Title: Drosophila melanogaster Irbp18 (GEO08928p1) [Q9VTE8]

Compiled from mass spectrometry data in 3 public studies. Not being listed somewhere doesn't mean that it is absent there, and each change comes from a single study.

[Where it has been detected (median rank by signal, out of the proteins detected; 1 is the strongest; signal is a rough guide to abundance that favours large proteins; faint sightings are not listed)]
- prepupa	no. 4700 of 6900 (1 study)

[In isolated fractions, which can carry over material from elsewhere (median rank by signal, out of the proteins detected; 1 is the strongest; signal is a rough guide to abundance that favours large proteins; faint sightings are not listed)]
- L2-4 cells, chromatin	no. 340 of 3400 (1 study)
- L2-4 cells, soluble nuclear extract	no. 850 of 3800 (1 study)

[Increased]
- RpS3 heterozygous mutant vs wild type, in wing imaginal discs of third-instar larvae of Drosophila melanogaster: 4.7× (n=3)

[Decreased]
- additional heterozygous Xrp1 M2-73 mutation vs RpS3 heterozygous mutant alone, in wing imaginal discs of third-instar larvae of Drosophila melanogaster: 2.2× (n=3)